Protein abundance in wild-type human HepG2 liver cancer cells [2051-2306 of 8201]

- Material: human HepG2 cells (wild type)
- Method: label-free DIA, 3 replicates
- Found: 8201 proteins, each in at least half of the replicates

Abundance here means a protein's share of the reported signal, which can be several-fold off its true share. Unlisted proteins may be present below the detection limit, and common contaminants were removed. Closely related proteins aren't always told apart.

| rank | gene | name | amount (ppm) |
| --- | --- | --- | --- |
| 2051 | NDUFB3 | NADH dehydrogenase [ubiquinone] 1 beta subcomplex subunit 3 | 66 |
| 2052 | NOL11 | Nucleolar protein 11 | 66 |
| 2053 | NUP93 | Nuclear pore complex protein Nup93 | 66 |
| 2054 | WDR33 | pre-mRNA 3' end processing protein WDR33 | 66 |
| 2055 | SYNJ2BP | Synaptojanin-2-binding protein | 66 |
| 2056 | EHD4 | EH domain-containing protein 4 | 66 |
| 2057 | NIP7 | 60S ribosome subunit biogenesis protein NIP7 homolog | 66 |
| 2058 | TAPBP | Tapasin | 66 |
| 2059 | PECR | Peroxisomal trans-2-enoyl-CoA reductase | 66 |
| 2060 | SACS | Sacsin | 66 |
| 2061 | SF3B4 | Splicing factor 3B subunit 4 | 65 |
| 2062 | SEC24D | Protein transport protein Sec24D | 65 |
| 2063 | CNOT3 | CCR4-NOT transcription complex subunit 3 | 65 |
| 2064 | CAST | Calpastatin | 65 |
| 2065 | RPE | Ribulose-phosphate 3-epimerase | 65 |
| 2066 | HMOX2 | Heme oxygenase 2 | 65 |
| 2067 | EPHA2 | Ephrin type-A receptor 2 | 65 |
| 2068 | RAB18 | Ras-related protein Rab-18 | 65 |
| 2069 | FOXK1 | Forkhead box protein K1 | 65 |
| 2070 | EPCAM | Epithelial cell adhesion molecule | 65 |
| 2071 | H0YC42 | Tumor protein D52 | 65 |
| 2072 | MRPL49 | Large ribosomal subunit protein mL49 | 65 |
| 2073 | TMOD3 | Tropomodulin-3 | 65 |
| 2074 | LAMC1 | Laminin subunit gamma-1 | 65 |
| 2075 | PAFAH1B1 | Platelet-activating factor acetylhydrolase IB subunit beta | 65 |
| 2076 | ARL6IP1 | ADP-ribosylation factor-like protein 6-interacting protein 1 | 65 |
| 2077 | NAA10 | N-alpha-acetyltransferase 10 | 65 |
| 2078 | SNAP23 | Synaptosomal-associated protein 23 | 64 |
| 2079 | PNPT1 | Polyribonucleotide nucleotidyltransferase 1, mitochondrial | 64 |
| 2080 | NOL9 | Polynucleotide 5'-hydroxyl-kinase NOL9 | 64 |
| 2081 | MRPL1 | Large ribosomal subunit protein uL1m | 64 |
| 2082 | XIAP | E3 ubiquitin-protein ligase XIAP | 64 |
| 2083 | STK39 | non-specific serine/threonine protein kinase | 64 |
| 2084 | IER3IP1 | Immediate early response 3-interacting protein 1 | 64 |
| 2085 | CPS1 | Carbamoyl-phosphate synthase [ammonia], mitochondrial | 64 |
| 2086 | SMYD5 | Protein-lysine N-trimethyltransferase SMYD5 | 64 |
| 2087 | PCOLCE | Procollagen C-endopeptidase enhancer 1 | 64 |
| 2088 | SVIP | Small VCP/p97-interacting protein | 64 |
| 2089 | PPP1CB | Serine/threonine-protein phosphatase PP1-beta catalytic subunit | 64 |
| 2090 | DDX47 | Probable ATP-dependent RNA helicase DDX47 | 64 |
| 2091 | HSD17B2 | 17-beta-hydroxysteroid dehydrogenase type 2 | 64 |
| 2092 | BUB1B | Mitotic checkpoint serine/threonine-protein kinase BUB1 beta | 64 |
| 2093 | AHCYL1 | S-adenosylhomocysteine hydrolase-like protein 1 | 64 |
| 2094 | LSM12 | Protein LSM12 | 64 |
| 2095 | GEMIN5 | Gem-associated protein 5 | 64 |
| 2096 | SARDH | Sarcosine dehydrogenase, mitochondrial | 64 |
| 2097 | DNAJC11 | DnaJ homolog subfamily C member 11 | 64 |
| 2098 | CHMP1A | Charged multivesicular body protein 1A | 64 |
| 2099 | AIP | AH receptor-interacting protein | 64 |
| 2100 | ACSF2 | Medium-chain acyl-CoA ligase ACSF2, mitochondrial | 64 |
| 2101 | GNAI3 | Guanine nucleotide-binding protein G(i) subunit alpha-3 | 64 |
| 2102 | GET4 | Golgi to ER traffic protein 4 homolog | 64 |
| 2103 | RFC4 | Replication factor C subunit 4 | 64 |
| 2104 | PIGS | GPI-anchor transamidase component PIGS | 64 |
| 2105 | FITM2 | Acyl-coenzyme A diphosphatase FITM2 | 64 |
| 2106 | RFC3 | Replication factor C subunit 3 | 64 |
| 2107 | TMED1 | Transmembrane emp24 domain-containing protein 1 | 64 |
| 2108 | GSN | Gelsolin | 64 |
| 2109 | ERAP1 | Endoplasmic reticulum aminopeptidase 1 | 64 |
| 2110 | EPB41L5 | Band 4.1-like protein 5 | 64 |
| 2111 | BOP1 | Ribosome biogenesis protein BOP1 | 64 |
| 2112 | RCOR2 | REST corepressor 2 | 64 |
| 2113 | S100A13 | Protein S100-A13 | 64 |
| 2114 | GHITM | Growth hormone-inducible transmembrane protein | 64 |
| 2115 | PTK7 | Inactive tyrosine-protein kinase 7 | 63 |
| 2116 | CRTAP | Cartilage-associated protein | 63 |
| 2117 | PRKAR2A | cAMP-dependent protein kinase type II-alpha regulatory subunit | 63 |
| 2118 | PPAT | Amidophosphoribosyltransferase | 63 |
| 2119 | PUM3 | Pumilio homolog 3 | 63 |
| 2120 | LAMB1 | Laminin subunit beta-1 | 63 |
| 2121 | UBA3 | NEDD8-activating enzyme E1 catalytic subunit | 63 |
| 2122 | UBTF | Nucleolar transcription factor 1 | 63 |
| 2123 | CST3 | Cystatin-C | 63 |
| 2124 | HNF4A | Hepatocyte nuclear factor 4-alpha | 63 |
| 2125 | NDUFB9 | NADH dehydrogenase [ubiquinone] 1 beta subcomplex subunit 9 | 63 |
| 2126 | CDIPT | CDP-diacylglycerol--inositol 3-phosphatidyltransferase | 63 |
| 2127 | HECTD1 | E3 ubiquitin-protein ligase HECTD1 | 63 |
| 2128 | ARFGAP1 | ADP-ribosylation factor GTPase-activating protein 1 | 63 |
| 2129 | CAPN7 | Calpain-7 | 63 |
| 2130 | AGRN | Agrin | 63 |
| 2131 | CALD1 | Caldesmon 1 | 63 |
| 2132 | OXSM | 3-oxoacyl-[acyl-carrier-protein] synthase, mitochondrial | 63 |
| 2133 | TASP1 | Threonine aspartase 1 | 63 |
| 2134 | LAMA5 | Laminin subunit alpha-5 | 63 |
| 2135 | GSTK1 | Glutathione S-transferase kappa 1 | 63 |
| 2136 | PHKG2 | Phosphorylase b kinase gamma catalytic chain, liver/testis isoform | 63 |
| 2137 | NUP50 | Nuclear pore complex protein Nup50 | 63 |
| 2138 | THEM6 | Protein THEM6 | 63 |
| 2139 | ATP6V0D1 | V-type proton ATPase subunit d 1 | 63 |
| 2140 | EIF4E2 | Eukaryotic translation initiation factor 4E type 2 | 63 |
| 2141 | SDF4 | 45 kDa calcium-binding protein | 62 |
| 2142 | NDUFB6 | NADH dehydrogenase [ubiquinone] 1 beta subcomplex subunit 6 | 62 |
| 2143 | NFU1 | NFU1 iron-sulfur cluster scaffold homolog, mitochondrial | 62 |
| 2144 | UFL1 | E3 UFM1-protein ligase 1 | 62 |
| 2145 | HECTD3 | E3 ubiquitin-protein ligase HECTD3 | 62 |
| 2146 | VAMP7 | Vesicle-associated membrane protein 7 | 62 |
| 2147 | RNF114 | E3 ubiquitin-protein ligase RNF114 | 62 |
| 2148 | COPS6 | COP9 signalosome complex subunit 6 | 62 |
| 2149 | MMS19 | MMS19 nucleotide excision repair protein homolog | 62 |
| 2150 | SMARCA5 | SWI/SNF-related matrix-associated actin-dependent regulator of chromatin subfamily A member 5 | 62 |
| 2151 | SCO1 | Protein SCO1 homolog, mitochondrial | 62 |
| 2152 | NIF3L1 | NIF3-like protein 1 | 62 |
| 2153 | ABCC2 | ATP-binding cassette sub-family C member 2 | 62 |
| 2154 | NDUFB7 | NADH dehydrogenase [ubiquinone] 1 beta subcomplex subunit 7 | 62 |
| 2155 | CDC73 | Parafibromin | 62 |
| 2156 | FAHD1 | Oxaloacetate tautomerase FAHD1, mitochondrial | 62 |
| 2157 | MAU2 | MAU2 chromatid cohesion factor homolog | 62 |
| 2158 | ATXN10 | Ataxin-10 | 62 |
| 2159 | MTG1 | Mitochondrial ribosome-associated GTPase 1 | 62 |
| 2160 | ECHDC1 | Ethylmalonyl-CoA decarboxylase | 62 |
| 2161 | AP3S1 | AP-3 complex subunit sigma-1 | 62 |
| 2162 | MRPL28 | Large ribosomal subunit protein bL28m | 62 |
| 2163 | FAM98A | Protein FAM98A | 62 |
| 2164 | ALG2 | Alpha-1,3/1,6-mannosyltransferase ALG2 | 62 |
| 2165 | SF3A2 | Splicing factor 3A subunit 2 | 62 |
| 2166 | NDUFA4 | Cytochrome c oxidase subunit NDUFA4 | 61 |
| 2167 | DDX46 | Probable ATP-dependent RNA helicase DDX46 | 61 |
| 2168 | GRK3 | G protein-coupled receptor kinase 3 | 61 |
| 2169 | UHRF1 | E3 ubiquitin-protein ligase UHRF | 61 |
| 2170 | P3H1 | Prolyl 3-hydroxylase 1 | 61 |
| 2171 | EPDR1 | Mammalian ependymin-related protein 1 | 61 |
| 2172 | GSK3B | Glycogen synthase kinase-3 beta | 61 |
| 2173 | ARL6IP5 | PRA1 family protein 3 | 61 |
| 2174 | PRPSAP2 | Phosphoribosyl pyrophosphate synthase-associated protein 2 | 61 |
| 2175 | MTDH | Protein LYRIC | 61 |
| 2176 | DIS3 | Exosome complex exonuclease RRP44 | 61 |
| 2177 | CMSS1 | Protein CMSS1 | 61 |
| 2178 | ALDH16A1 | Aldehyde dehydrogenase family 16 member A1 | 61 |
| 2179 | TRMT1L | tRNA (guanine(27)-N(2))-dimethyltransferase | 61 |
| 2180 | NPTN | Neuroplastin | 61 |
| 2181 | ARMT1 | Damage-control phosphatase ARMT1 | 61 |
| 2182 | RNASET2 | Ribonuclease T2 | 61 |
| 2183 | XPNPEP1 | Xaa-Pro aminopeptidase 1 | 61 |
| 2184 | ZNRD2 | Protein ZNRD2 | 61 |
| 2185 | GNPDA2 | Glucosamine-6-phosphate deaminase 2 | 61 |
| 2186 | TRIM47 | E3 ubiquitin-protein ligase TRIM47 | 61 |
| 2187 | ST3GAL6 | Type 2 lactosamine alpha-2,3-sialyltransferase | 61 |
| 2188 | TRAPPC3 | Trafficking protein particle complex subunit 3 | 61 |
| 2189 | EXOSC6 | Exosome complex component MTR3 | 60 |
| 2190 | CDC25C | M-phase inducer phosphatase 3 | 60 |
| 2191 | MRPL58 | Large ribosomal subunit protein mL62 | 60 |
| 2192 | DMAP1 | DNA methyltransferase 1-associated protein 1 | 60 |
| 2193 | GCLM | Glutamate--cysteine ligase regulatory subunit | 60 |
| 2194 | ECPAS | Proteasome adapter and scaffold protein ECM29 | 60 |
| 2195 | MRPS28 | Small ribosomal subunit protein bS1m | 60 |
| 2196 | ARHGAP17 | Rho GTPase-activating protein 17 | 60 |
| 2197 | SHMT1 | Serine hydroxymethyltransferase, cytosolic | 60 |
| 2198 | PDE12 | 2',5'-phosphodiesterase 12 | 60 |
| 2199 | HSPA4L | Heat shock 70 kDa protein 4L | 60 |
| 2200 | WDR3 | WD repeat-containing protein 3 | 60 |
| 2201 | ARFGAP2 | ADP-ribosylation factor GTPase-activating protein 2 | 60 |
| 2202 | RFXAP | Regulatory factor X-associated protein | 60 |
| 2203 | PLOD1 | Procollagen-lysine,2-oxoglutarate 5-dioxygenase 1 | 60 |
| 2204 | NT5DC1 | 5'-nucleotidase domain-containing protein 1 | 60 |
| 2205 | TUBG1 | Tubulin gamma-1 chain | 60 |
| 2206 | SQLE | Squalene monooxygenase | 60 |
| 2207 | MRPL9 | Large ribosomal subunit protein bL9m | 60 |
| 2208 | E9PSI1 | Transmembrane 9 superfamily member | 60 |
| 2209 | DHRS11 | Dehydrogenase/reductase SDR family member 11 | 60 |
| 2210 | RBM25 | RNA-binding protein 25 | 60 |
| 2211 | UAP1 | UDP-N-acetylhexosamine pyrophosphorylase | 60 |
| 2212 | MRPL23 | Large ribosomal subunit protein uL23m | 60 |
| 2213 | PDAP1 | 28 kDa heat- and acid-stable phosphoprotein | 60 |
| 2214 | ZC3H15 | Zinc finger CCCH domain-containing protein 15 | 60 |
| 2215 | NUP54 | Nucleoporin p54 | 60 |
| 2216 | POLR2K | DNA-directed RNA polymerases I, II, and III subunit RPABC4 | 60 |
| 2217 | TRIR | Telomerase RNA component interacting RNase | 59 |
| 2218 | COPS2 | COP9 signalosome complex subunit 2 | 59 |
| 2219 | MAP2K2 | Dual specificity mitogen-activated protein kinase kinase 2 | 59 |
| 2220 | RABEP2 | Rab GTPase-binding effector protein 2 | 59 |
| 2221 | LSS | Lanosterol synthase | 59 |
| 2222 | SELENBP1 | Methanethiol oxidase | 59 |
| 2223 | GATD3 | Glutamine amidotransferase-like class 1 domain-containing protein 3, mitochondrial | 59 |
| 2224 | ITSN1 | Intersectin-1 | 59 |
| 2225 | MRPL17 | Large ribosomal subunit protein bL17m | 59 |
| 2226 | TRMT5 | tRNA (guanine(37)-N(1))-methyltransferase | 59 |
| 2227 | VPS13C | Intermembrane lipid transfer protein VPS13C | 59 |
| 2228 | MAOB | Amine oxidase [flavin-containing] B | 59 |
| 2229 | TAF5 | Transcription initiation factor TFIID subunit 5 | 59 |
| 2230 | CFAP20 | Cilia- and flagella-associated protein 20 | 59 |
| 2231 | PRORP | Mitochondrial ribonuclease P catalytic subunit | 59 |
| 2232 | STK24 | Serine/threonine-protein kinase 24 | 59 |
| 2233 | MRPL14 | Large ribosomal subunit protein uL14m | 59 |
| 2234 | GPHN | Gephyrin | 59 |
| 2235 | CABLES1 | CDK5 and ABL1 enzyme substrate 1 | 59 |
| 2236 | SDC4 | Syndecan-4 | 59 |
| 2237 | MRPL21 | Large ribosomal subunit protein bL21m | 59 |
| 2238 | DFFB | DNA fragmentation factor subunit beta | 59 |
| 2239 | SERPINE1 | Plasminogen activator inhibitor 1 | 59 |
| 2240 | DYNC1LI1 | Cytoplasmic dynein 1 light intermediate chain 1 | 58 |
| 2241 | EFL1 | Elongation factor-like GTPase 1 | 58 |
| 2242 | PSMG2 | Proteasome assembly chaperone 2 | 58 |
| 2243 | CDK7 | Cyclin-dependent kinase 7 | 58 |
| 2244 | DDI2 | Protein DDI1 homolog 2 | 58 |
| 2245 | MAP2K3 | Dual specificity mitogen-activated protein kinase kinase 3 | 58 |
| 2246 | BUD13 | BUD13 homolog | 58 |
| 2247 | ARHGAP12 | Rho GTPase-activating protein 12 | 58 |
| 2248 | COG5 | Conserved oligomeric Golgi complex subunit 5 | 58 |
| 2249 | ATP5MJ | ATP synthase F(0) complex subunit j, mitochondrial | 58 |
| 2250 | MRPS24 | Small ribosomal subunit protein uS3m | 58 |
| 2251 | CAB39 | Calcium-binding protein 39 | 58 |
| 2252 | RBM15B | Putative RNA-binding protein 15B | 58 |
| 2253 | STUB1 | E3 ubiquitin-protein ligase CHIP | 58 |
| 2254 | PICALM | Phosphatidylinositol-binding clathrin assembly protein | 58 |
| 2255 | ENSA | Alpha-endosulfine | 58 |
| 2256 | COPS3 | COP9 signalosome complex subunit 3 | 58 |
| 2257 | FUBP3 | Far upstream element-binding protein 3 | 58 |
| 2258 | STAT3 | Signal transducer and activator of transcription 3 | 58 |
| 2259 | VKORC1L1 | vitamin-K-epoxide reductase (warfarin-sensitive) | 58 |
| 2260 | SEL1L | Protein sel-1 homolog 1 | 58 |
| 2261 | CCDC86 | Coiled-coil domain-containing protein 86 | 58 |
| 2262 | SPCS1 | Signal peptidase complex subunit 1 | 58 |
| 2263 | PRP4K | Serine/threonine-protein kinase PRP4 homolog | 58 |
| 2264 | COPS8 | COP9 signalosome complex subunit 8 | 58 |
| 2265 | COA7 | Cytochrome c oxidase assembly factor 7 | 58 |
| 2266 | SRPRA | Signal recognition particle receptor subunit alpha | 58 |
| 2267 | DAXX | Death domain-associated protein 6 | 58 |
| 2268 | HS2ST1 | Heparan sulfate 2-O-sulfotransferase 1 | 58 |
| 2269 | SOX9 | Transcription factor SOX-9 | 58 |
| 2270 | MRPL41 | Large ribosomal subunit protein mL41 | 58 |
| 2271 | GGCX | Vitamin K-dependent gamma-carboxylase | 58 |
| 2272 | ZNF593 | Zinc finger protein 593 | 57 |
| 2273 | HGS | Hepatocyte growth factor-regulated tyrosine kinase substrate | 57 |
| 2274 | FREM1 | FRAS1-related extracellular matrix protein 1 | 57 |
| 2275 | LIG1 | DNA ligase 1 | 57 |
| 2276 | RHOF | Rho-related GTP-binding protein RhoF | 57 |
| 2277 | MTREX | Exosome RNA helicase MTR4 | 57 |
| 2278 | ANKRD17 | Ankyrin repeat domain-containing protein 17 | 57 |
| 2279 | MPC2 | Mitochondrial pyruvate carrier 2 | 57 |
| 2280 | OGFR | Opioid growth factor receptor | 57 |
| 2281 | MRPS11 | Small ribosomal subunit protein uS11m | 57 |
| 2282 | CIAPIN1 | Anamorsin | 57 |
| 2283 | NFKB1 | Nuclear factor NF-kappa-B p105 subunit | 57 |
| 2284 | SLC4A1AP | Kanadaptin | 57 |
| 2285 | OGDH | 2-oxoglutarate dehydrogenase complex component E1 | 57 |
| 2286 | B4GAT1 | Beta-1,4-glucuronyltransferase 1 | 57 |
| 2287 | NOC4L | Nucleolar complex protein 4 homolog | 57 |
| 2288 | SLC1A4 | Neutral amino acid transporter A | 57 |
| 2289 | DCTD | Deoxycytidylate deaminase | 57 |
| 2290 | MMAB | Corrinoid adenosyltransferase MMAB | 57 |
| 2291 | HEXA | Beta-hexosaminidase subunit alpha | 57 |
| 2292 | UTP14A | U3 small nucleolar RNA-associated protein 14 homolog A | 57 |
| 2293 | CZIB | CXXC motif containing zinc binding protein | 57 |
| 2294 | YTHDF2 | YTH domain-containing family protein 2 | 57 |
| 2295 | TMEM131 | Transmembrane protein 131 | 57 |
| 2296 | POLDIP3 | Polymerase delta-interacting protein 3 | 57 |
| 2297 | ASPSCR1 | Tether containing UBX domain for GLUT4 | 57 |
| 2298 | WDR82 | WD repeat-containing protein 82 | 57 |
| 2299 | NNT | NAD(P) transhydrogenase, mitochondrial | 56 |
| 2300 | OXSR1 | Serine/threonine-protein kinase OSR1 | 56 |
| 2301 | MRPL46 | Large ribosomal subunit protein mL46 | 56 |
| 2302 | MAP2K1 | Dual specificity mitogen-activated protein kinase kinase 1 | 56 |
| 2303 | NIPSNAP2 | Protein NipSnap homolog 2 | 56 |
| 2304 | AGK | Acylglycerol kinase, mitochondrial | 56 |
| 2305 | PI4K2A | Phosphatidylinositol 4-kinase type 2-alpha | 56 |
| 2306 | HEXIM1 | Protein HEXIM1 | 56 |